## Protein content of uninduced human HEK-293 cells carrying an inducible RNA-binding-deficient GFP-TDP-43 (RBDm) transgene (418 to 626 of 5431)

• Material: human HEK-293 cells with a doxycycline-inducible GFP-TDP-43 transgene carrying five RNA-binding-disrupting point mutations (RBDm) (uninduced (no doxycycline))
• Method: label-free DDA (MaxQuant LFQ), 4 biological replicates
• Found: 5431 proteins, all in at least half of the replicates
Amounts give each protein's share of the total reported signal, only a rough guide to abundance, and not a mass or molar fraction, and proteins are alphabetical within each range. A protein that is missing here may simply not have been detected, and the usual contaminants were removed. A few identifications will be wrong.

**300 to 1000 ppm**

| gene | protein |
| --- | --- |
| ABCE1 | ATP-binding cassette sub-family E member 1 |
| ACAT2 | Acetyl-CoA acetyltransferase, cytosolic |
| ACIN1 | Apoptotic chromatin condensation inducer in the nucleus |
| ACTR3 | Actin-related protein 3 |
| ADAR | Double-stranded RNA-specific adenosine deaminase |
| ADSL | Adenylosuccinate lyase |
| ADSS2 | Adenylosuccinate synthetase isozyme 2 |
| AHNAK | Neuroblast differentiation-associated protein AHNAK |
| AIMP1 | Aminoacyl tRNA synthase complex-interacting multifunctional protein 1 |
| ALDH7A1 | Alpha-aminoadipic semialdehyde dehydrogenase |
| ANP32B | Acidic leucine-rich nuclear phosphoprotein 32 family member B |
| API5 | Apoptosis inhibitor 5 |
| ARHGDIA | Rho GDP-dissociation inhibitor 1 |
| ASNS | Asparagine synthetase [glutamine-hydrolyzing] |
| ATAD3A | ATPase family AAA domain-containing protein 3A |
| ATP1B3 | Sodium/potassium-transporting ATPase subunit beta-3 |
| ATP5PB | ATP synthase peripheral stalk subunit b, mitochondrial |
| BASP1 | Brain acid soluble protein 1 |
| BCAP31 | B-cell receptor-associated protein 31 |
| BCLAF1 | Bcl-2-associated transcription factor 1 |
| BOLA2 | BolA-like protein 2 |
| BSG | Basigin |
| BUB3 | Mitotic checkpoint protein BUB3 |
| CA2 | Carbonic anhydrase 2 |
| CAP1 | Adenylyl cyclase-associated protein 1 |
| CAPZA1 | F-actin-capping protein subunit alpha-1 |
| CAPZB | F-actin-capping protein subunit beta |
| CBR1 | Carbonyl reductase [NADPH] 1 |
| CBX5 | Chromobox protein homolog 5 |
| CCAR2 | Cell cycle and apoptosis regulator protein 2 |
| CDC37 | Hsp90 co-chaperone Cdc37 |
| CHORDC1 | Cysteine and histidine-rich domain-containing protein 1 |
| CKAP5 | Cytoskeleton-associated protein 5 |
| CNBP | CCHC-type zinc finger nucleic acid binding protein |
| CNPY2 | Protein canopy homolog 2 |
| COPA | Coatomer subunit alpha |
| COX4I1 | Cytochrome c oxidase subunit 4 isoform 1, mitochondrial |
| COX5B | Cytochrome c oxidase subunit 5B, mitochondrial |
| CSNK2A1/CSNK2A3 | Casein kinase II subunit alpha |
| CTNNA1 | Catenin alpha-1 |
| CTTN | Src substrate cortactin |
| DARS1 | Aspartate--tRNA ligase, cytoplasmic |
| DCTN2 | Dynactin subunit 2 |
| DDB1 | DNA damage-binding protein 1 |
| DEK | Protein DEK |
| DHX15 | ATP-dependent RNA helicase DHX15 |
| DNMT1 | DNA (cytosine-5)-methyltransferase 1 |
| DST | Dystonin |
| DUT | Deoxyuridine 5'-triphosphate nucleotidohydrolase, mitochondrial |
| ECHS1 | Enoyl-CoA hydratase, mitochondrial |
| EEA1 | Early endosome antigen 1 |
| eGFP_TDP_43_WT |  |
| EIF1/EIF1B | Eukaryotic translation initiation factor 1 |
| EIF1AX/EIF1AY | Eukaryotic translation initiation factor 1A, X-chromosomal |
| EIF2S1 | Eukaryotic translation initiation factor 2 subunit 1 |
| EIF2S2 | Eukaryotic translation initiation factor 2 subunit 2 |
| EIF3D | Eukaryotic translation initiation factor 3 subunit D |
| EIF3E | Eukaryotic translation initiation factor 3 subunit E |
| EIF4A3 | Eukaryotic initiation factor 4A-III |
| EIF4H | Eukaryotic translation initiation factor 4H |
| ELAVL1 | ELAV-like protein 1 |
| ENO2 | Gamma-enolase |
| ERP29 | Endoplasmic reticulum resident protein 29 |
| ESD | S-formylglutathione hydrolase |
| ETFA | Electron transfer flavoprotein subunit alpha, mitochondrial |
| EWSR1 | RNA-binding protein EWS |
| FDPS | Farnesyl pyrophosphate synthase |
| FEN1 | Flap endonuclease 1 |
| FKBP1A | Peptidyl-prolyl cis-trans isomerase FKBP1A |
| FSCN1 | Fascin |
| FTSJ3 | pre-rRNA 2'-O-ribose RNA methyltransferase FTSJ3 |
| FUBP3 | Far upstream element-binding protein 3 |
| GLUD1/GLUD2 | Glutamate dehydrogenase 1, mitochondrial |
| GMPS | GMP synthase [glutamine-hydrolyzing] |
| GOT1 | Aspartate aminotransferase, cytoplasmic |
| GOT2 | Aspartate aminotransferase, mitochondrial |
| GSR | Glutathione reductase, mitochondrial |
| GSTP1 | Glutathione S-transferase P |
| GTPBP4 | GTP-binding protein 4 |
| HADHA | Trifunctional enzyme subunit alpha, mitochondrial |
| HARS1 | Histidine--tRNA ligase, cytoplasmic |
| HMGB2 | High mobility group protein B2 |
| HMGCS1 | Hydroxymethylglutaryl-CoA synthase, cytoplasmic |
| HNRNPH3 | Heterogeneous nuclear ribonucleoprotein H3 |
| HYOU1 | Hypoxia up-regulated protein 1 |
| ILF2 | Interleukin enhancer-binding factor 2 |
| ISYNA1 | Inositol-3-phosphate synthase 1 |
| KARS1 | Lysine--tRNA ligase |
| KLC1 | Kinesin light chain 1 |
| KRT18 | Keratin, type I cytoskeletal 18 |
| KRT19 | Keratin, type I cytoskeletal 19 |
| LAP3 | Cytosol aminopeptidase |
| LBR | Delta(14)-sterol reductase LBR |
| LETM1 | Mitochondrial proton/calcium exchanger protein |
| MAP1B | Microtubule-associated protein 1B |
| MAP4 | Microtubule-associated protein 4 |
| MAPRE1 | Microtubule-associated protein RP/EB family member 1 |
| MARCKSL1 | MARCKS-related protein |
| MCM2 | DNA replication licensing factor MCM2 |
| MCM6 | DNA replication licensing factor MCM6 |
| MCM7 | DNA replication licensing factor MCM7 |
| MEX3D | RNA-binding protein MEX3D |
| MTDH | Protein LYRIC |
| MYBBP1A | Myb-binding protein 1A |
| MYL12A/MYL12B/MYL9 | Myosin regulatory light chain 12A |
| NAA15 | N-alpha-acetyltransferase 15, NatA auxiliary subunit |
| NAMPT | Nicotinamide phosphoribosyltransferase |
| NAXE | NAD(P)H-hydrate epimerase |
| NUP93 | Nuclear pore complex protein Nup93 |
| PCMT1 | Protein-L-isoaspartate(D-aspartate) O-methyltransferase |
| PDHB | Pyruvate dehydrogenase E1 component subunit beta, mitochondrial |
| PNN | Pinin |
| PNP | Purine nucleoside phosphorylase |
| PPM1G | Protein phosphatase 1G |
| PRMT5 | Protein arginine N-methyltransferase 5 |
| PRRC2C | Protein PRRC2C |
| PSAT1 | Phosphoserine aminotransferase |
| PSIP1 | PC4 and SFRS1-interacting protein |
| PSMA1 | Proteasome subunit alpha type-1 |
| PSMB1 | Proteasome subunit beta type-1 |
| PSMD1 | 26S proteasome non-ATPase regulatory subunit 1 |
| PSMD2 | 26S proteasome non-ATPase regulatory subunit 2 |
| PSMD3 | 26S proteasome non-ATPase regulatory subunit 3 |
| PSME1 | Proteasome activator complex subunit 1 |
| PUF60 | Poly(U)-binding-splicing factor PUF60 |
| RAB11B | Ras-related protein Rab-11B |
| RAB7A | Ras-related protein Rab-7a |
| RBM4 | RNA-binding protein 4 |
| RBM8A | RNA-binding protein 8A |
| RCC1 | Regulator of chromosome condensation |
| RCC2 | Protein RCC2 |
| RCN2 | Reticulocalbin-2 |
| RDX | Radixin |
| RNH1 | Ribonuclease inhibitor |
| RPA3 | Replication protein A 14 kDa subunit |
| RPL13A/RPL13AP3 | Large ribosomal subunit protein uL13 |
| RPL14 | Large ribosomal subunit protein eL14 |
| RPL21 | Large ribosomal subunit protein eL21 |
| RPL34 | Large ribosomal subunit protein eL34 |
| RPS15 | Small ribosomal subunit protein uS19 |
| RPS16 | Small ribosomal subunit protein uS9 |
| RPS7 | Small ribosomal subunit protein eS7 |
| RRBP1 | Ribosome-binding protein 1 |
| RRP1B | Ribosomal RNA processing protein 1 homolog B |
| RSL1D1 | Ribosomal L1 domain-containing protein 1 |
| SAE1 | SUMO-activating enzyme subunit 1 |
| SARNP | SAP domain-containing ribonucleoprotein |
| SFXN1 | Sideroflexin-1 |
| SKP1 | S-phase kinase-associated protein 1 |
| SLK | STE20-like serine/threonine-protein kinase |
| SMARCA5 | SWI/SNF-related matrix-associated actin-dependent regulator of chromatin subfamily A member 5 |
| SMC4 | Structural maintenance of chromosomes protein 4 |
| SNU13 | NHP2-like protein 1 |
| SRSF7 | Serine/arginine-rich splicing factor 7 |
| STOML2 | Stomatin-like protein 2, mitochondrial |
| SUGT1 | Protein SGT1 homolog |
| TBCE | Tubulin-specific chaperone E |
| TFAM | Transcription factor A, mitochondrial |
| THRAP3 | Thyroid hormone receptor-associated protein 3 |
| TNPO1 | Transportin-1 |
| TPM4 | Tropomyosin alpha-4 chain |
| TPT1 | Translationally-controlled tumor protein |
| TTLL12 | Tubulin--tyrosine ligase-like protein 12 |
| U2AF1 | Splicing factor U2AF 35 kDa subunit |
| UBAP2L | Ubiquitin-associated protein 2-like |
| UBE2M | NEDD8-conjugating enzyme Ubc12 |
| UBE2V1 | Ubiquitin-conjugating enzyme E2 variant 1 |
| UQCRC2 | Cytochrome b-c1 complex subunit 2, mitochondrial |
| USP5 | Ubiquitin carboxyl-terminal hydrolase 5 |
| VRK1 | Serine/threonine-protein kinase VRK1 |
| WDR77 | Methylosome protein WDR77 |
| XPO1 | Exportin-1 |
| XRN2 | 5'-3' exoribonuclease 2 |
| YBX3 | Y-box-binding protein 3 |
| YWHAG | 14-3-3 protein gamma |
| YWHAH | 14-3-3 protein eta |

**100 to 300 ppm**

| gene name | name |
| --- | --- |
| COPB1 | Coatomer subunit beta |
| DCTN1 | Dynactin subunit 1 |
| DDX6 | Probable ATP-dependent RNA helicase DDX6 |
| DKC1 | H/ACA ribonucleoprotein complex subunit DKC1 |
| EIF4B | Eukaryotic translation initiation factor 4B |
| EIF5 | Eukaryotic translation initiation factor 5 |
| EIF5B | Eukaryotic translation initiation factor 5B |
| ELOC | Elongin-C |
| ETFB | Electron transfer flavoprotein subunit beta |
| FABP5 | Fatty acid-binding protein 5 |
| GARS1 | Glycine--tRNA ligase |
| HK1 | Hexokinase-1 |
| HNRNPUL2 | Heterogeneous nuclear ribonucleoprotein U-like protein 2 |
| HSD17B10 | 3-hydroxyacyl-CoA dehydrogenase type-2 |
| HSPA4L | Heat shock 70 kDa protein 4L |
| IGF2BP3 | Insulin-like growth factor 2 mRNA-binding protein 3 |
| MACF1 | Microtubule-actin cross-linking factor 1, isoforms 1/2/3/4/5 |
| MTPN | Myotrophin |
| NUDT5 | ADP-sugar pyrophosphatase |
| PDLIM1 | PDZ and LIM domain protein 1 |
| PTMA | Prothymosin alpha |
| RAD50 | DNA repair protein RAD50 |
| RBM39 | RNA-binding protein 39 |
| SNRPD2 | Small nuclear ribonucleoprotein Sm D2 |
| SRP14 | Signal recognition particle 14 kDa protein |
| STAU1 | Double-stranded RNA-binding protein Staufen homolog 1 |
| SUPT5H | Transcription elongation factor SPT5 |
| TetR |  |
| TXLNA | Alpha-taxilin |
| TXNDC12 | Thioredoxin domain-containing protein 12 |
| UBE2L3 | Ubiquitin-conjugating enzyme E2 L3 |
| UPF1 | Regulator of nonsense transcripts 1 |
| USP14 | Ubiquitin carboxyl-terminal hydrolase 14 |